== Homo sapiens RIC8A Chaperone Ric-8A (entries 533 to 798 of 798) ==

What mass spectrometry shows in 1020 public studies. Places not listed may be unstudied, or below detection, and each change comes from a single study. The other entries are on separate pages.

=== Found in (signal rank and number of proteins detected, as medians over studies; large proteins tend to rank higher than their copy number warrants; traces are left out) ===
U937 cells: #2600 of 5400 (6 studies, 1100 to 3300)
H1792 cells: #2000 of 2900 (1 study)
intestinal epithelial cell monolayers: #2700 of 5500 (1 study)
regulatory T cells: #2000 of 3100 (1 study)
epithelial cells: #1900 of 2900 (1 study)
double-positive cells: #2800 of 5800 (1 study)
WM239A cells: #3100 of 7200 (1 study)
femoral artery: #2200 of 3600 (1 study)
NCI-H1568 cells: #3100 of 7200 (1 study)
SeAx cells: #2200 of 3500 (1 study)
middle temporal gyrus: #2100 of 3200 (1 study)
primary hepatocytes: #2700 of 5400 (2 studies)
colorectal cancer organoids: #2900 of 6200 (3 studies, 2000 to 3400)
colon: #2500 of 4600 (4 studies, 2100 to 3000)
NCI-H1650 cells: #2100 of 3300 (1 study)
MCF7-TR cells: #2100 of 3100 (1 study)
neutrophils: #2100 of 3200 (3 studies, 1900 to 2200)
skeletal muscle: #2500 of 4700 (3 studies, 580 to 2500)
Expi293F cells: #2100 of 3400 (1 study)
astrocytes (Homo sapiens with Severe acute respiratory syndrome coronavirus 2): #2800 of 5600 (1 study)
SK-N-SH cells (Homo sapiens with Japanese encephalitis virus): #2100 of 3200 (1 study)
proximal tubular epithelial cells: #2900 of 6400 (1 study)
right atrium: #2700 of 5200 (2 studies, 2000 to 3300)
mammary xenograft tumor (Homo sapiens with Mus musculus): #3300 of 8100 (1 study)
Ramos cells: #2800 of 5500 (4 studies, 1900 to 3000)
A431/CCKBR cells: #2200 of 3500 (1 study)
HFFF2 cells (Homo sapiens with Human betaherpesvirus 5): #3100 of 6800 (1 study)
UT-7 cells: #2900 of 5900 (1 study)
peripheral blood AML blasts: #2800 of 5500 (1 study)
CD3+ T cells: #2100 of 3100 (1 study)
sensorimotor cortex: #2100 of 3200 (1 study)
brown adipocytes: #2100 of 3100 (1 study)
PeTa cells: #2300 of 3700 (1 study)
brainstem organoids: #2000 of 3000 (1 study)
interventricular septum: #2800 of 5400 (1 study)
prostate cancer organoids: #3200 of 7100 (1 study)
diffuse intrinsic pontine glioma cells: #2200 of 3300 (1 study)
urothelial tumoroids: #2300 of 3800 (1 study)
peripheral blood leukemia cells: #2800 of 5600 (3 studies, 2700 to 2900)
neurons: #2900 of 5800 (1 study)
Huh7 cells (Homo sapiens with MERS coronavirus): #3100 of 6900 (1 study)
NB4 cells: #2900 of 6000 (1 study)
spleen: #2200 of 3200 (1 study)
occipital artery: #2500 of 4200 (1 study)
cerebellum: #2400 of 3800 (2 studies, 2200 to 2500)
SK-N-SH cells: #2200 of 3300 (1 study)
SK-N-BE(2) cells (Homo sapiens with Human alphaherpesvirus 3): #2800 of 5600 (1 study)
conventional CD4+ T cells: #2100 of 3000 (1 study)
A549-ACE2 cells (Homo sapiens with Severe acute respiratory syndrome-related coronavirus): #2900 of 5700 (1 study)
JSQ-3 cells: #2200 of 3300 (1 study)
SKM-1 cells: #3000 of 6000 (1 study)
SK-N-BE(2) cells: #3100 of 6600 (2 studies, 3000 to 3200)
glioblastoma primary cells: #2200 of 3200 (1 study)
OCI-AML3 cells: #2700 of 5100 (2 studies, 2700 to 2800)
intestinal organoid monolayers (Homo sapiens with microbial community): #3100 of 6300 (1 study)
temporal artery: #2500 of 4200 (1 study)
astrocytes (Homo sapiens with Human immunodeficiency virus 1 with Severe acute respiratory syndrome coronavirus 2): #2900 of 5600 (1 study)
monocyte-derived mature dendritic cells (Homo sapiens with Human alphaherpesvirus 1): #2400 of 3900 (1 study)
SU.86.86 cells: #3500 of 7900 (1 study)
HCC1937 cells: #2500 of 4100 (1 study)
HCT116 cells: #3100 of 6300 (19 studies, middle half 2800 to 3500)
skeletal muscle fibers: #2200 of 3200 (1 study)
Tig120 fibroblasts: #2300 of 3500 (1 study)
U1 cells (Homo sapiens with Human immunodeficiency virus 1): #3200 of 6400 (1 study)
kidney organoids: #2500 of 3800 (2 studies, 2300 to 2600)
GP2d cells: #3100 of 6200 (1 study)
HEL92.1.7 cells: #3000 of 5800 (1 study)
ChiPS4 cells: #2500 of 3900 (1 study)
thyroid gland: #2600 of 4100 (2 studies, 2400 to 2800)
urothelial tumor cells: #2500 of 3700 (1 study)
MCF7 and T47D cells: #3500 of 7400 (1 study)
colon goblet cells: #3300 of 6800 (1 study)
KMS-34 cells: #2800 of 4700 (1 study)
colon organoids: #3500 of 7500 (1 study)
KBM-7 cells: #3500 of 7500 (1 study)
left ventricle: #3100 of 5600 (4 studies, 2400 to 5000)
JJN-3 cells: #3700 of 8400 (1 study)
liver spheroids: #3200 of 5900 (1 study)
bile duct: #2800 of 4600 (1 study)
Flp-In 293 cells: #3600 of 7700 (1 study)
SCC13 cells: #2700 of 4400 (1 study)
neuroblastoma cells: #2600 of 3800 (1 study)
T-REx-293 cells: #3500 of 7100 (2 studies, 2800 to 4200)
oral squamous cell carcinoma: #2800 of 4600 (1 study)
RC-K8 cells: #3700 of 7800 (1 study)
rectal cancer: #2700 of 4000 (1 study)
iPSC-derived cardiomyocyte differentiation culture: #2800 of 4400 (1 study)
HEK293 Flp-In cells: #3900 of 8400 (1 study)
renal proximal tubular epithelial cells (Homo sapiens with BK polyomavirus): #3700 of 7500 (1 study)
enteroids: #3400 of 6300 (1 study)
induced hepatocytes: #3300 of 5900 (1 study)
heart: #2800 of 4300 (2 studies)
kidney cortex: #3400 of 6200 (1 study)
urothelial cells: #3700 of 7500 (1 study)
iPSC-derived midbrain progenitor cells: #3500 of 6700 (1 study)
OV231 cells: #3700 of 7200 (1 study)
Mast97 cells: #4100 of 8700 (1 study)
NCI-H2030 cells: #3300 of 5600 (2 studies, 2600 to 3900)
urothelial cells (Homo sapiens with BK polyomavirus): #3800 of 7500 (1 study)
HSMM-C3 cells: #2800 of 4100 (1 study)
liver: #3100 of 5100 (11 studies, middle half 2900 to 3200)
transplanted colon organoids: #3600 of 6700 (1 study)
blastocyst: #3300 of 5800 (1 study)
HEL cells: #3300 of 5500 (1 study)
renal proximal tubular epithelial cells: #3900 of 7500 (1 study)
HMy2.C1R cells: #3900 of 7700 (1 study)
pleura: #3300 of 5500 (1 study)
nasal epithelium ALI culture: #3000 of 4300 (1 study)
left atrium: #3300 of 5300 (1 study)
hepatocytes: #3000 of 4500 (1 study)
MAST109 cells: #4300 of 8700 (1 study)
patient-derived tumoroids: #3800 of 6600 (1 study)
HaCaT cells (Homo sapiens with Human alphaherpesvirus 1): #3600 of 5800 (1 study)
BE(2)-C cells: #4100 of 7400 (1 study)
head and neck squamous cell carcinoma tumor: #4600 of 9200 (1 study)
Flp-In T-REx 293 cells: #4500 of 8300 (1 study)
choroid plexus organoids: #4100 of 6300 (1 study)
PEO1 cells: #4100 of 6300 (1 study)
KM12 cells: #4300 of 6700 (1 study)
SET-2 cells: #4000 of 5900 (1 study)
KCNR cells: #4900 of 8700 (1 study)
N/TERT-1 keratinocytes: #4400 of 6900 (1 study)

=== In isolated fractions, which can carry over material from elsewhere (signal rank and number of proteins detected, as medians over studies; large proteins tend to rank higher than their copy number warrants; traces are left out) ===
fetal cortex cerebroids, insoluble extracellular matrix fraction: #210 of 2500 (1 study)
Huh7 cells, cytoplasm: #410 of 5700 (1 study)
iPSC-derived motor neurons, synaptosomes: #450 of 3300 (1 study)
SHEP21N cells, membranes: #460 of 3200 (1 study)
IMR-90 cells, insoluble fraction: #870 of 7300 (1 study)
MDA-MB-231 cells, sheddome supernatant: #540 of 2100 (1 study)
fibroblasts, cytosol (Homo sapiens with Murine respirovirus): #980 of 5900 (1 study)
fetal cortex cerebroids, soluble ECM fraction: #700 of 2800 (1 study)
myoblasts, membranes: #730 of 3000 (1 study)
MDA-MB-231 cells, nucleus: #920 of 4600 (1 study)
fibroblasts, cytosol: #1100 of 6100 (1 study)
angular gyrus, sarkosyl-insoluble fraction: #1300 of 7500 (1 study)
foreskin fibroblasts, cytoplasm: #1300 of 5900 (1 study)
MDA-MB-231 cells, cytosol: #1100 of 4200 (1 study)
neuroblastoma xenograft, plasma membrane: #1300 of 4500 (1 study)
rhabdomyosarcoma cells, membranes: #1300 of 4500 (1 study)
HEK293F cells, cytoplasm: #1600 of 5700 (1 study)

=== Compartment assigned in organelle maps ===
cytosol: U2OS cells, NCI-H727 cells, HEK293 cells, SGBS adipocytes, SGBS preadipocytes, iNeurons, iPSC-CMs, CFBE41o- cells, A549 cells

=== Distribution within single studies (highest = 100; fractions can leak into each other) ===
pleura cancer cell lines 100, thyroid cancer cells 88, kidney cancer cell lines 87, liver cancer cell lines 60, down to biliary tract cancer cell lines 28
BT-20 cells 100, MDA-MB-157 cells 82, HCC1419 cells 71, HCC1143 cells 66, down to T47D cells 44
MDA-MB-231 cells 100, MDA-MB-453 cells 89, HCC2157 cells 76, BT-549 cells 70, down to SUM185PE cells 25
hepatic stellate cells 100, liver sinusoidal endothelial cells 95, Kupffer cells 36, hepatocytes 10
foreskin fibroblasts 100, embryoid bodies 59, induced pluripotent stem cells 50
RKO cells 100, HT-29 cells 69, induced pluripotent stem cells 52
foreskin fibroblasts 100, embryoid bodies 64, embryonic stem cells 55
SD-1 cells 100, HL-60 cells 81, KG-1a cells 77, PLB-985 cells 76, down to SET-2 cells 19
KYSE-270 cells 100, TT cells 75, COR-L24 cells 73, SU.86.86 cells 37
SK-N-AS cells 100, CAL-33 cells 71, Jurkat cells 46, HEK293T cells 41
RPE1 cells 100, U2OS cells 74, HEK293T cells 48, HCT116 cells 35
HLF cells 100, Hep3B cells 90, PH5CH hepatocytes 85, HLE cells 84, down to HepG2 cells 25
SK-MEL-147 cells 100, BLM cells 92, A431 cells 42, NCI-H1975 cells 37, down to NCI-H2030 cells 17
Panc 10.05 cells 100, PANC-1 cells 96, AsPC-1 cells 74, SW1990 cells 62, down to MIA PaCa-2 cells 21
A549 cells 100, RKO cells 71, GAMG cells 49, HepG2 cells 32, down to LNCaP cells 8
HLF cells 100, PH5CH-LTm cells 98, PH5CM-LTb1 cells 97, Hep3B cells 91, down to HepG2 cells 25
SK-OV-3 cells 100, JHOC-5 cells 63, NIH:OVCAR-3 cells 59, OVSAHO cells 52, down to CaOV3 cells 36
fractions of neural stem cells: cytosol 100, whole 88, nucleus 41
K562 cells 100, MOLM-16 cells 46, NOMO-1 cells 45
MDA-MB-231 cells 100, BT-549 cells 42, MCF10A cells 20

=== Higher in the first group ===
human BT-549 breast cancer cells vs human MCF-10A breast epithelial cells | BT-549 triple-negative breast cancer cells vs non-tumorigenic MCF-10A cells | 2.1-fold (n=9)
human Calu-3 cells | SARS-CoV-2 infection (24 h) vs mock | 1.3-fold (n=3)
human cerebral organoids derived from stem cells | day 120 vs day 0 of differentiation | 1.4-fold (n=4)
10-week cortical organoids differentiated from human induced pluripotent stem cells vs human induced pluripotent stem cells (UCLiOO017-A-1 line) | cortical organoids (IDMA medium) vs undifferentiated iPSCs | 3.5-fold (n=3)
10-week cortical organoids differentiated from human induced pluripotent stem cells vs human induced pluripotent stem cells (UCLiOO017-A-1 line) | cortical organoids (BrainPhys medium) vs undifferentiated iPSCs | 3-fold (n=3)
human HAP1 cells | IFNα2a vs untreated, in USP18 knockout | 1.7-fold (n=3)
crude chromatin fraction of human HEK293 cells | heat shock vs control | 4-fold (n=3)
crude chromatin fraction of human HEK293 cells | heat shock followed by recovery vs control | 4-fold (n=3)
human HEK293 cells | ATP5F1B knockout vs wild type | 1.5-fold (n=3)
human HEK293T cells | chronic heat stress 39 °C for 4 days vs 37 °C, Hsp90α knockout | 1.8-fold (n=3)
human HEK293T cells | MG132 vs DMSO in cysteine-free medium | 1.7-fold (n=4)
immature hepatocytes (day 16 of differentiation) derived from human embryonic stem cells | HNF4A DNA-binding domain deletion vs wild type, at day 16 | 1.6-fold (n=4)
human HT-29 colorectal adenocarcinoma cells | 50 µM mitragynine (24 h) vs DMSO vehicle | 1.5-fold (n=5)
human imBMEP-A immortalized bone marrow erythroid progenitor cells | day 7 vs day 0 of differentiation | 1.8-fold (n=8)
human iPSC-derived cells carrying doxycycline-inducible NGN2, cultured feeder-free | day 14 of neuronal induction vs undifferentiated iPSCs | 1.6-fold (n=3)
human iPSC-derived cardiomyocytes | day 60 vs day 5 of maturation, cTnC D65A mutant | 2.4-fold (n=3)
human iPSC-derived endothelial cells vs human induced pluripotent stem cells | iPSC-derived endothelial cells (day 21) vs undifferentiated iPSCs | 2-fold (n=3)
human induced pluripotent stem cells differentiated into keratinocytes in culture | day 17 of differentiation vs day 0 | 1.6-fold (n=5)
human KOLF2.1J iPSCs differentiated into neurons in culture | day 28 of neuronal differentiation vs undifferentiated iPSCs | 1.7-fold (n=5)
human K562 cells with SNORD127 gene inactivated | PMA vs untreated, in SNORD127-inactivated cells | 1.6-fold (n=3)
liver tissue from patients with hepatocellular carcinoma | hepatocellular carcinoma tumor vs adjacent non-tumor tissue | 2-fold (n=124)
formalin-fixed paraffin-embedded liver tissue from patients with hepatocellular carcinoma | lymphocyte-rich hepatocellular carcinoma vs adjacent normal tissue | 2-fold (n=13)
human LUHMES cells differentiated towards neurons in culture | day 15 of differentiation vs day 0, wild type | 1.5-fold (n=3)
human MCF10A cells | TGF-β1 (10 days) vs untreated | 1.5-fold (n=2)
human MDA-MB-231 breast cancer cells vs human MCF-10A breast epithelial cells | MDA-MB-231 triple-negative breast cancer cells vs non-tumorigenic MCF-10A cells | 4.9-fold (n=9)
formalin-fixed paraffin-embedded pancreas tissue from people | pancreatic ductal adenocarcinoma vs normal | 1.9-fold (n=9)
human RD embryonal rhabdomyosarcoma cells | STAU1 knockdown vs control | 1.5-fold (n=3)
human ReNcell neural stem cells differentiated into neurons | day 8 vs day 0 of neuronal induction, 2D culture | 1.4-fold (n=2)
human ReNcell neural stem cells differentiated into neurons | day 8 vs day 0 of neuronal induction, 3D culture | 1.4-fold (n=2)
human ReNcell neural stem cells differentiated into neurons | day 18 vs day 0 of neuronal induction, 3D culture | 1.6-fold (n=2)
human SH-SY5Y neuroblastoma cells | differentiated vs undifferentiated, wild type | 1.6-fold (n=3)
human pluripotent stem cells differentiating into cerebral organoids | 8 days vs 0 min of differentiation | 1.3-fold (n=4)
tissue-engineered human veins | reconditioning with whole blood vs decellularized | 2.1-fold (n=15)

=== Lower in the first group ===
human 1BR3-hTERT immortalized fibroblasts | 6 Gy irradiation (48 h) vs untreated, in PBRM1 knockout cells | 1.4-fold (n=2)
primary human brain astrocytes cultured from healthy cortical tissue | HIV-1 and SARS-CoV-2 co-infection vs mock | 1.4-fold (n=3)
primary B cells isolated from human peripheral blood and cultured | EBV infection (4 days) vs uninfected | 1.8-fold (n=3)
primary B cells isolated from human peripheral blood and cultured | EBV infection (7 days) vs uninfected | 2-fold (n=3)
primary B cells isolated from human peripheral blood and cultured | EBV infection (14 days) vs uninfected | 1.9-fold (n=3)
primary B cells isolated from human peripheral blood and cultured | EBV infection (28 days) vs uninfected | 1.7-fold (n=3)
human bone marrow-derived mesenchymal stromal cells expanded in culture | adipogenic differentiation (14 days) vs undifferentiated | 2.3-fold (n=5)
brain tissue from human donors | c9+FTLD-TDP vs healthy control | 2.1-fold (n=10)
human neocortex-derived neuroepithelial stem cell cultures | 30 days of differentiation vs undifferentiated stem cells | 1.5-fold (n=3)
human neocortex-derived neuroepithelial stem cell cultures | 60 days of differentiation vs undifferentiated stem cells | 1.9-fold (n=3)
frontal cortex tissue homogenates from human donors | cerebral amyloid angiopathy vs non-demented controls (Braak 0-3) | 1.6-fold (n=5)
human HCT116 colon cancer cells | 20 µM berberine vs DMSO control | 2.2-fold (n=3, technical repeats)
human HEK293T cells | NDUFS6 knockout vs wild type | 1.5-fold (n=3)
human HFFF-TERT fibroblasts | MG132 (from 2 h after infection) vs no MG132, in vaccinia virus infection at 12 h | 1.3-fold (n=3)
H9 human embryonic stem cells differentiating into induced neurons by NGN2 induction | day 1 vs day 0 of neuronal differentiation | 1.3-fold (n=2)
H9 human embryonic stem cells differentiating into induced neurons by NGN2 induction | day 2 vs day 0 of neuronal differentiation | 1.4-fold (n=2)
H9 human embryonic stem cells differentiating into induced neurons by NGN2 induction | day 4 vs day 0 of neuronal differentiation | 1.4-fold (n=2)
human induced pluripotent stem cells 201B7 vs human dermal fibroblasts HDF1388 in culture | iPSC 201B7 vs parental dermal fibroblasts | 2.2-fold (n=3)
infrarenal abdominal aorta tissue from human adults | aneurysm tissue without thrombus vs control aorta | 2.3-fold (n=5)
immortalized human KM155C25 skeletal muscle satellite cells | differentiation day 2 (48 h) vs proliferating myoblasts (day -1) | 1.3-fold (n=3)
immortalized human KM155C25 skeletal muscle satellite cells | differentiation day 3 (72 h) vs proliferating myoblasts (day -1) | 1.5-fold (n=3)
immortalized human KM155C25 skeletal muscle satellite cells | differentiation day 4 (96 h) vs proliferating myoblasts (day -1) | 1.5-fold (n=3)
human LNCaP prostate cancer cells vs human RWPE-1 benign prostate epithelial cells | LNCaP prostate cancer cells vs benign RWPE-1 cells, both in MEM | 2.8-fold (n=3)
human MDA-MB-231 triple-negative breast cancer cells | radioresistant vs parental (radiosensitive) | 1.6-fold (n=3)
orthotopic tumours from human LNCaP prostate cancer cells grown in the prostate of male nude mice | castration-resistant LNCaP-AI vs hormone-naive LNCaP tumours | 5.2-fold (n=3)
patient-derived SU-DIPGXIII diffuse midline glioma cells | FB23-2 (8 µM, 24 h) vs DMSO | 1.5-fold (n=3)
human SW620 colorectal cancer cells | oxaliplatin vs untreated, both with scramble siRNA | quantified only in siScramble (n=3)
human SW620 colorectal cancer cells | oxaliplatin vs untreated, both with OGT knockdown | 6.8-fold (n=3)

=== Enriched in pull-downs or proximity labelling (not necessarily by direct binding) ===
streptavidin pull-downs of biotinylated proteins from human cells with doxycycline-inducible TurboID fusions | RAF1 catalytic domain-TurboID vs GFP-TurboID, both in full medium | 2.5-fold (n=3)
APEX2 proximity-labelling streptavidin pull-downs from human HEK293 Flp-In T-REx cells | APEX2-ULK1 vs APEX2 alone, both with non-targeting siRNA | 3.5-fold (n=3)
APEX2 proximity-labelling streptavidin pull-downs from human HEK293 Flp-In T-REx cells | APEX2-ULK1 vs APEX2 alone, both with FIP200 siRNA | 2.6-fold (n=3)
Strep affinity pull-downs from human HEK293T cells | TwinStrep-AMPK alpha1 pull-down vs vector control pull-down | 6.8-fold (n=3)
anti-FLAG pull-downs from human HEK293T cells | FLAG-USP19 pull-down vs FLAG-MXRA8 pull-down | 2.8-fold (n=4)
streptavidin pull-downs with biotinylated monobodies from human K562 cell lysate | D-DAM21 pull-down vs L-DAM21 pull-down | quantified only in D-DAM21 (n=3)
anti-FLAG pull-downs from human MDA-MB-231 cells | Flag-UBL3 pull-down vs Flag empty vector | 5.8-fold (n=3)
anti-FLAG pull-downs from human MDA-MB-231 cells | Flag-UBL3 pull-down vs Flag-UBL3 C113/114A mutant pull-down | 7.8-fold (n=3)
streptavidin pull-downs of biotinylated proteins from human MRC-5/hTERT lung fibroblasts expressing TurboID fusions | IFNAR2-TurboID vs Lyn11-GFP-TurboID, both with IFN-α2 for 60 min | 4-fold (n=3)
anti-Flag pull-downs from human SW620 colorectal cancer cells | SLAP-Flag pull-down vs control pull-down | 3.5-fold (n=3)
anti-GFP pull-downs from human U2OS cells | GFP-FAM134B pull-down vs GFP alone | quantified only in FAM134B DMSO (n=3)
APEX2 proximity-labelling streptavidin pull-downs from human U2OS Flp-In T-REx cells expressing mitochondria-anchored FRB-FIS1 | APEX2-ULK1 wild type vs APEX2 alone, both tethered to mitochondria | 3.7-fold (n=3)
anti-FLAG pull-downs from human U87-MG glioblastoma cells stably expressing NCOA7-AS constructs | 3xFLAG-NCOA7-AS pull-down vs control pull-down | 13-fold (n=3)

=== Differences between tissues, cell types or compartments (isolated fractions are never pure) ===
Homo sapiens CD4+ T cells | nucleus vs cytosol, resting cells | 2.8-fold lower (n=3)
Homo sapiens CD4+ T cells | membrane/organelle fraction vs cytosol, resting cells | 2.5-fold lower (n=3)
Homo sapiens | cultured fibroblasts vs cultured keratinocytes | 2.4-fold higher (n=5)
Homo sapiens | fibroblasts vs iPSCs | 2-fold higher (n=3)
Homo sapiens | foreskin fibroblasts vs H9 embryonic stem cells | 1.8-fold higher (n=3)
Homo sapiens | foreskin fibroblasts vs HS980 embryonic stem cells | 1.6-fold higher (n=3)
Homo sapiens foreskin fibroblasts | nuclear vs cytoplasmic fraction, mock-infected | 3.6-fold lower (n=3)
Homo sapiens | HCT116 vs HCT15 cells, both with BSA vehicle | 2.3-fold lower (n=6)
Homo sapiens HEK293F cells | nuclear fraction vs cytoplasmic fraction | 3.5-fold lower (n=4)
human HEK293T cells expressing cleavable epitope-tagged REEP5 | microsomes vs cell lysate | 1.4-fold lower (n=3)
Homo sapiens | hepatic stellate cells vs hepatocytes | 8.5-fold higher (n=3)
Homo sapiens | HepG2 cells vs PH5CH hepatocytes | 3.4-fold lower (n=3)
Homo sapiens | HT-29 cells vs iPSCs | 1.3-fold higher (n=3)
Homo sapiens iPSC-derived cortical neurons | neurites vs somata, wild-type ZNF804A | 2-fold higher (n=5)
Homo sapiens | liver sinusoidal endothelial cells vs hepatocytes | 9.5-fold higher (n=3)
human neural stem cells | nucleus vs whole cell input | 2-fold lower (n=4)
human neural stem cells | nucleus vs cytosol | 2.3-fold lower (n=4)
Homo sapiens | PC3 vs 22RV1 cells, both vehicle controls in full medium | 2.1-fold higher (n=2)
Homo sapiens | RKO cells vs iPSCs | 1.9-fold higher (n=3)

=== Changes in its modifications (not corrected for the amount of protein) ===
S436 phosphorylation (Q9NPQ8): human MM.1S multiple myeloma cells | z-VAD-FMK added to carfilzomib vs carfilzomib alone | 2.4-fold lower (n=3)
S436 phosphorylation (Q9NPQ8): human OVCAR5 ovarian cancer cells | cisplatin for 24 h vs untreated, V5 control cells | quantified only in V5 cisplatin 24h (n=4)
S436 phosphorylation (Q9NPQ8): human PANC-1 pancreatic carcinoma cells | vvDD-IL2 vaccinia virus infection vs mock | 1.4-fold lower (n=4)
S436 phosphorylation (Q9NPQ8): human retinal pigment epithelial cells | okadaic acid vs untreated | 1.5-fold lower (n=3)
S436 and/or T441 phosphorylation (Q9NPQ8): human HMEC-1 microvascular endothelial cells | cardiac progenitor cell EVs (30 min) vs PBS | 1.8-fold lower (n=3)
S502 phosphorylation (Q9NPQ8): human retinal pigment epithelial cells | okadaic acid vs untreated | 1.3-fold higher (n=3)
S502 phosphorylation (Q9NPQ8): human RPE-1 retinal pigment epithelial cells | kinase-dead DYRK1A(K188R)-SFB vs wild-type DYRK1A-SFB overexpression | 1.6-fold higher (n=4)
S502 phosphorylation (Q9NPQ8): human SW-480 colorectal adenocarcinoma cells | LB-100 (4 µM, 12 h) vs untreated | 2.1-fold higher (n=4)
S502 phosphorylation (Q9NPQ8): human U251 glioblastoma cells | 10 µM ALGERNON (72 h) vs untreated | 1.7-fold higher (n=4)
T441 phosphorylation (Q9NPQ8): left ventricle myocardium of adult humans | advanced heart failure vs non-failing control | 1.6-fold lower (n=8)
T443 phosphorylation (Q9NPQ8): human PANC-1 pancreatic carcinoma cells | vvDD-IL2 vaccinia virus infection vs mock | 1.5-fold lower (n=4)
T443 phosphorylation (Q9NPQ8): human retinal pigment epithelial cells | okadaic acid vs untreated | 1.4-fold lower (n=3)
Y435 phosphorylation (Q9NPQ8): human RPE-1 retinal pigment epithelial cells | kinase-dead DYRK1A(K188R)-SFB vs wild-type DYRK1A-SFB overexpression | 2-fold higher (n=4)